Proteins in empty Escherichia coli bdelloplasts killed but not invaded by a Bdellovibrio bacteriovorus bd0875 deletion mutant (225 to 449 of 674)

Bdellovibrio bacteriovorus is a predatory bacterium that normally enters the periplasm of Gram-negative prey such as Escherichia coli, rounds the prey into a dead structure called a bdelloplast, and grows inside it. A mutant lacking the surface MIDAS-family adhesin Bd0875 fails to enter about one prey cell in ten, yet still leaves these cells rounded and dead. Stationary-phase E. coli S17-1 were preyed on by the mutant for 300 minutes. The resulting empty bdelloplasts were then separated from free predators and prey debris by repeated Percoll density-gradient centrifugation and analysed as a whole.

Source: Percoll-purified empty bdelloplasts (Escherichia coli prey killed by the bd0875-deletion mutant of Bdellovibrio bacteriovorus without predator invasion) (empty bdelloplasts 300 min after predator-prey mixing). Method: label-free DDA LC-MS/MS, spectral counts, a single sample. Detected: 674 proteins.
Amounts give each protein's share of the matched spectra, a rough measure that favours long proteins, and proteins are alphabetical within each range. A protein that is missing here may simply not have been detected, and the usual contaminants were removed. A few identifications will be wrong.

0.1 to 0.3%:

| gene | name | organism |
| --- | --- | --- |
| aas | Bifunctional protein Aas | Shigella flexneri |
| AJR17_004345 | ABC transporter ATP-binding protein | Shigella boydii |
| argS | Arginine--tRNA ligase | Escherichia coli |
| bamB | Outer membrane protein assembly factor BamB | Shigella boydii |
| carB | Carbamoyl phosphate synthase large chain | Shigella flexneri |
| CEH00_00190 | Periplasmic dipeptide transporter | Shigella boydii |
| CEH00_02180 | Spermidine/putrescine ABC transporter substrate-binding protein | Shigella boydii |
| CEH00_17525 | Zinc-binding dehydrogenase | Shigella boydii |
| clpP | ATP-dependent Clp protease proteolytic subunit | Shigella flexneri |
| clsA | Cardiolipin synthase A | Shigella flexneri |
| crp | cAMP-activated global transcriptional regulator CRP | Shigella flexneri |
| cysI | Sulfite reductase [NADPH] hemoprotein beta-component | Escherichia coli |
| dacA | D-alanyl-D-alanine carboxypeptidase DacA | Escherichia coli |
| dadA | D-amino acid dehydrogenase | Escherichia coli |
| dapD | 2,3,4,5-tetrahydropyridine-2,6-dicarboxylate N-succinyltransferase | Shigella flexneri |
| deoC | Deoxyribose-phosphate aldolase | Escherichia coli |
| dld | Quinone-dependent D-lactate dehydrogenase | Shigella flexneri |
| dnaJ | Chaperone protein DnaJ | Escherichia coli |
| dxs | 1-deoxy-D-xylulose-5-phosphate synthase | Shigella flexneri |
| fadA | 3-ketoacyl-CoA thiolase | Shigella flexneri |
| fliC | Flagellin | Shigella flexneri |
| fmt | Methionyl-tRNA formyltransferase | Shigella flexneri |
| ftsZ | Cell division protein FtsZ | Escherichia coli |
| gatZ | D-tagatose-1,6-bisphosphate aldolase subunit GatZ | Escherichia coli |
| gltX | Glutamate--tRNA ligase | Escherichia coli |
| hemB | Delta-aminolevulinic acid dehydratase | Shigella flexneri |
| hflK | Protein HflK | Escherichia coli |
| infB | Translation initiation factor IF-2 | Shigella flexneri |
| melA | Alpha-galactosidase | Shigella boydii |
| mgtA | Magnesium-transporting ATPase, P-type 1 | Escherichia coli |
| patD | Gamma-aminobutyraldehyde dehydrogenase | Escherichia coli |
| pdxJ | Pyridoxine 5'-phosphate synthase | Escherichia coli |
| pepT | Peptidase T | Escherichia coli |
| pheS | Phenylalanine--tRNA ligase alpha subunit | Shigella flexneri |
| potD | Spermidine/putrescine-binding periplasmic protein | Shigella flexneri |
| ppc | Phosphoenolpyruvate carboxylase | Shigella flexneri |
| ppiD | Periplasmic chaperone PpiD | Shigella boydii |
| purB | Adenylosuccinate lyase | Shigella boydii |
| putA | Bifunctional protein PutA | Shigella flexneri |
| pyk | Pyruvate kinase | Shigella boydii |
| pyrG | CTP synthase | Shigella flexneri |
| qmcA | Protein QmcA | Shigella flexneri |
| rho | Transcription termination factor Rho | Shigella flexneri |
| rng | Ribonuclease G | Shigella flexneri |
| rplT | Large ribosomal subunit protein bL20 | Escherichia coli |
| rpsI | Small ribosomal subunit protein uS9 | Escherichia coli |
| suhB | Nus factor SuhB | Escherichia coli |
| tabA | Toxin-antitoxin biofilm protein TabA homolog | Shigella flexneri |
| tpx | Thiol peroxidase | Shigella flexneri |
| uidA | Beta-glucuronidase | Shigella boydii |
| yajC | Sec translocon accessory complex subunit YajC | Shigella flexneri |
| yibN | Uncharacterized protein YibN | Escherichia coli |

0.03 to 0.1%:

| symbol | protein | matched species |
| --- | --- | --- |
| accC | Biotin carboxylase | Escherichia coli |
| ackA | Acetate kinase | Escherichia coli |
| AJR17_006165 | Alpha-2-macroglobulin | Shigella boydii |
| AJR17_008070 | Ubiquinol oxidase subunit 2 | Shigella boydii |
| AJR17_010235 | Phosphoenolpyruvate-protein phosphotransferase | Shigella boydii |
| AJR17_016480 | Tail-specific protease | Shigella boydii |
| AJR17_017600 | PTS system mannitol-specific EIICBA component | Shigella boydii |
| alaS | Alanine--tRNA ligase | Shigella flexneri |
| araA | L-arabinose isomerase | Escherichia coli |
| argT | Lysine/arginine/ornithine ABC transporter substrate-binding protein ArgT | Shigella boydii |
| asd | Aspartate-semialdehyde dehydrogenase | Shigella flexneri |
| asnA | Aspartate--ammonia ligase | Shigella flexneri |
| asnS | Asparagine--tRNA ligase | Shigella flexneri |
| astD | N-succinylglutamate 5-semialdehyde dehydrogenase | Shigella flexneri |
| atpC | ATP synthase epsilon chain | Shigella flexneri |
| C0786_002137 | NADPH:quinone reductase | Shigella flexneri |
| can | Carbonic anhydrase 2 | Shigella flexneri |
| carA | Carbamoyl phosphate synthase small chain | Escherichia coli |
| cdd | Cytidine deaminase | Shigella flexneri |
| CEG97_17620 | Transcriptional regulator | Shigella flexneri |
| CEH00_01635 | 4-alpha-glucanotransferase | Shigella boydii |
| CEH00_02840 | Lipoprotein | Shigella boydii |
| CEH00_04045 | L-arabinose-binding periplasmic protein | Shigella boydii |
| CEH00_12830 | Thiosulfate transporter subunit | Shigella boydii |
| CEH00_16155 | DNA-binding protein YbiB | Shigella boydii |
| CEH00_16390 | Phosphoglucomutase | Shigella boydii |
| CEH00_16780 | Ribonuclease I | Shigella boydii |
| chrR | Quinone reductase | Shigella flexneri |
| clpX | ATP-dependent Clp protease ATP-binding subunit ClpX | Shigella flexneri |
| cyoB | Cytochrome bo(3) ubiquinol oxidase subunit 1 | Escherichia coli |
| cysK | Cysteine synthase A | Escherichia coli |
| cysQ | 3'(2'),5'-bisphosphate nucleotidase CysQ | Shigella flexneri |
| dapA | 4-hydroxy-tetrahydrodipicolinate synthase | Shigella flexneri |
| dapE | Succinyl-diaminopimelate desuccinylase | Shigella flexneri |
| ddlA | D-alanine--D-alanine ligase A | Shigella flexneri |
| degP | Periplasmic serine endoprotease DegP | Escherichia coli |
| dhaK | phosphoenolpyruvate--glycerone phosphotransferase | Shigella boydii |
| dkgA | Methylglyoxal reductase DkgA | Escherichia coli |
| DLV22_00560 | Epimerase | Shigella boydii |
| DLV22_06235 | RNA-binding transcriptional accessory protein | Shigella boydii |
| DLV22_08270 | Oxygen-insensitive NADPH nitroreductase | Shigella boydii |
| DLV22_09790 | 2-octaprenyl-3-methyl-6-methoxy-1,4-benzoquinol hydroxylase | Shigella boydii |
| DLV22_10420 | Phosphoenolpyruvate synthase | Shigella boydii |
| DLV22_10645 | Alcohol dehydrogenase | Shigella boydii |
| DLV22_11845 | endopeptidase La | Shigella boydii |
| dppB | Dipeptide transport system permease protein DppB | Escherichia coli |
| eco | Ecotin | Shigella flexneri |
| exuT | Hexuronate transporter | Escherichia coli |
| fabD | Malonyl CoA-acyl carrier protein transacylase | Escherichia coli |
| fabG | 3-oxoacyl-[acyl-carrier-protein] reductase FabG | Shigella flexneri |
| fabH | Beta-ketoacyl-[acyl-carrier-protein] synthase III | Shigella flexneri |
| fadD | Long-chain-fatty-acid--CoA ligase | Escherichia coli |
| fadI | 3-ketoacyl-CoA thiolase | Escherichia coli |
| fbp | Fructose-1,6-bisphosphatase class 1 | Shigella flexneri |
| fkpA | FKBP-type peptidyl-prolyl cis-trans isomerase FkpA | Escherichia coli |
| fruK | 1-phosphofructokinase | Shigella flexneri |
| fucI | L-fucose isomerase | Shigella flexneri |
| G5S56_11875 | Aldo/keto reductase family oxidoreductase | Shigella boydii |
| gadC | Glutamate/gamma-aminobutyrate antiporter | Shigella flexneri |
| gatA | PTS system galactitol-specific EIIA component | Escherichia coli |
| glgB | 1,4-alpha-glucan branching enzyme GlgB | Shigella flexneri |
| glmU | Bifunctional protein GlmU | Shigella flexneri |
| glnQ_1 | Glutamine ABC transporter ATP-binding protein | Shigella boydii |
| glyQ | Glycine--tRNA ligase alpha subunit | Shigella flexneri |
| gmhA | Phosphoheptose isomerase | Shigella flexneri |
| gpmA | 2,3-bisphosphoglycerate-dependent phosphoglycerate mutase | Shigella flexneri |
| gshB | Glutathione synthetase | Escherichia coli |
| gss | Bifunctional glutathionylspermidine synthetase/amidase | Shigella flexneri |
| gudD | Glucarate dehydratase | Escherichia coli |
| hchA | Protein/nucleic acid deglycase HchA | Shigella flexneri |
| hdeA | Acid stress chaperone HdeA | Shigella flexneri |
| hdhA | 7alpha-hydroxysteroid dehydrogenase | Escherichia coli |
| hemX | Putative uroporphyrinogen III C-methyltransferase | Shigella boydii |
| hisB | Histidine biosynthesis bifunctional protein HisB | Shigella boydii |
| hns | DNA-binding protein H-NS | Shigella flexneri |
| hslU | ATP-dependent protease ATPase subunit HslU | Shigella flexneri |
| hupA | DNA-binding protein HU-alpha | Shigella flexneri |
| hupB | DNA-binding protein HU-beta | Shigella flexneri |
| ihfA | Integration host factor subunit alpha | Shigella flexneri |
| ilvC | Ketol-acid reductoisomerase (NADP(+)) | Shigella flexneri |
| infC | Translation initiation factor IF-3 | Shigella flexneri |
| ispG | 4-hydroxy-3-methylbut-2-en-1-yl diphosphate synthase (flavodoxin) | Shigella flexneri |
| kbl | 2-amino-3-ketobutyrate coenzyme A ligase | Shigella flexneri |
| kdsA | 2-dehydro-3-deoxyphosphooctonate aldolase | Shigella flexneri |
| kduI | 4-deoxy-L-threo-5-hexosulose-uronate ketol-isomerase | Escherichia coli |
| lptB | Lipopolysaccharide export system ATP-binding protein LptB | Shigella flexneri |
| ltaE | Low specificity L-threonine aldolase | Shigella boydii |
| luxS | S-ribosylhomocysteine lyase | Shigella flexneri |
| macA_1 | Auxiliary transport protein, membrane fusion protein (MFP) family | Shigella boydii |
| maeA | NAD-dependent malic enzyme | Shigella flexneri |
| manA | Mannose-6-phosphate isomerase | Shigella flexneri |
| manX | PTS system mannose-specific EIIAB component | Shigella flexneri |
| manZ | PTS system mannose-specific EIID component | Escherichia coli |
| mdoG | Glucans biosynthesis protein G | Shigella flexneri |
| mdtE | Multidrug resistance protein MdtE | Escherichia coli |
| menB | 1,4-dihydroxy-2-naphthoyl-CoA synthase | Shigella boydii |
| metK | S-adenosylmethionine synthase | Shigella flexneri |
| mglA | Galactose/methyl galactoside import ATP-binding protein MglA | Shigella flexneri |
| minD | Septum site-determining protein MinD | Shigella flexneri |
| mlaD | Intermembrane phospholipid transport system binding protein MlaD | Escherichia coli |
| mreB | Cell shape-determining protein MreB | Shigella flexneri |
| mutS | DNA mismatch repair protein MutS | Shigella flexneri |
| nagB | Glucosamine-6-phosphate deaminase | Shigella flexneri |
| ndk | Nucleoside diphosphate kinase | Shigella flexneri |
| nnrE | Bifunctional NAD(P)H-hydrate repair enzyme | Shigella boydii |
| nudC | NAD-capped RNA hydrolase NudC | Shigella boydii |
| nuoB | NADH-quinone oxidoreductase subunit B | Shigella flexneri |
| nuoE | NADH-quinone oxidoreductase subunit E | Shigella flexneri |
| nuoH | NADH-quinone oxidoreductase subunit H | Shigella flexneri |
| oppB | Oligopeptide transport system permease protein OppB | Shigella flexneri |
| pal | Peptidoglycan-associated lipoprotein | Shigella flexneri |
| panB | 3-methyl-2-oxobutanoate hydroxymethyltransferase | Shigella flexneri |
| parC | DNA topoisomerase 4 subunit A | Shigella flexneri |
| pat | Protein lysine acetyltransferase | Shigella boydii |
| pgl | 6-phosphogluconolactonase | Shigella flexneri |
| pitA | Low-affinity inorganic phosphate transporter PitA | Escherichia coli |
| pmbA | Metalloprotease PmbA | Escherichia coli |
| pntA | NAD(P) transhydrogenase subunit alpha | Shigella boydii |
| potA | Spermidine/putrescine import ATP-binding protein PotA | Shigella flexneri |
| ppnN | Pyrimidine/purine nucleotide 5'-monophosphate nucleosidase | Shigella flexneri |
| pspA | Phage shock protein A | Shigella flexneri |
| pyrD | Dihydroorotate dehydrogenase (quinone) | Escherichia coli |
| pyrI | Aspartate carbamoyltransferase regulatory chain | Shigella flexneri |
| rdgC | Recombination-associated protein RdgC | Shigella flexneri |
| rhlB | ATP-dependent RNA helicase RhlB | Shigella flexneri |
| rob | Right origin-binding protein | Shigella flexneri |
| rplK | Large ribosomal subunit protein uL11 | Shigella flexneri |
| rplL | Large ribosomal subunit protein bL12 | Shigella flexneri |
| rplP | Large ribosomal subunit protein uL16 | Escherichia coli |
| rplU | Large ribosomal subunit protein bL21 | Shigella flexneri |
| rpmB | Large ribosomal subunit protein bL28 | Shigella flexneri |
| rpmC | Large ribosomal subunit protein uL29 | Escherichia coli |
| rpmF | Large ribosomal subunit protein bL32 | Shigella flexneri |
| rpoD | RNA polymerase sigma factor RpoD | Shigella boydii |
| rpsF | Small ribosomal subunit protein bS6 | Shigella flexneri |
| rpsJ | Small ribosomal subunit protein uS10 | Shigella flexneri |
| rpsK | Small ribosomal subunit protein uS11 | Shigella flexneri |
| rpsR | Small ribosomal subunit protein bS18 | Shigella flexneri |
| rseP | Regulator of sigma E protease | Escherichia coli |
| serC | Phosphoserine aminotransferase | Shigella flexneri |
| serS | Serine--tRNA ligase | Shigella flexneri |
| SF1860 | KHG/KDPG aldolase | Shigella flexneri |
| sodA | Superoxide dismutase [Mn] | Shigella flexneri |
| sodB | Superoxide dismutase [Fe] | Shigella flexneri |
| sohB | Probable protease SohB | Shigella flexneri |
| speB | Agmatinase | Shigella flexneri |
| speG | Spermidine N(1)-acetyltransferase | Escherichia coli |
| srmB | ATP-dependent RNA helicase SrmB | Shigella boydii |
| sspA | Stringent starvation protein A | Shigella flexneri |
| talA | Transaldolase A | Escherichia coli |
| tgt | Queuine tRNA-ribosyltransferase | Escherichia coli |
| thrA | Bifunctional aspartokinase/homoserine dehydrogenase | Shigella boydii |
| tmaR | Pole-localizer protein TmaR | Shigella flexneri |
| tpiA | Triosephosphate isomerase | Shigella flexneri |
| treC | Alpha,alpha-phosphotrehalase | Shigella boydii |
| trkA | Trk system potassium uptake protein TrkA | Shigella flexneri |
| trpB | Tryptophan synthase beta chain | Shigella flexneri |
| trxA | Thioredoxin 1 | Shigella flexneri |
| tyrS | Tyrosine--tRNA ligase | Shigella flexneri |
| ubiE | Ubiquinone/menaquinone biosynthesis C-methyltransferase UbiE | Shigella flexneri |
| ugpB | sn-glycerol-3-phosphate-binding periplasmic protein UgpB | Escherichia coli |
| ushA | Bifunctional UDP-sugar hydrolase/5'-nucleotidase | Shigella boydii |
| uspA | Universal stress protein A | Shigella flexneri |
| wzzB | Chain length determinant protein | Shigella boydii |
| xylA | Xylose isomerase | Escherichia coli |
| ybeZ | PhoH-like protein | Shigella flexneri |
| ybgI | GTP cyclohydrolase 1 type 2 homolog | Escherichia coli |
| ychF | Ribosome-binding ATPase YchF | Shigella flexneri |
| yegP | UPF0339 protein YegP | Shigella flexneri |
| yfbU | UPF0304 protein YfbU | Shigella flexneri |
| yiaF | Uncharacterized protein YiaF | Shigella flexneri |
| ylbA | (S)-ureidoglycine aminohydrolase | Escherichia coli |
| yncE | Uncharacterized protein YncE | Escherichia coli |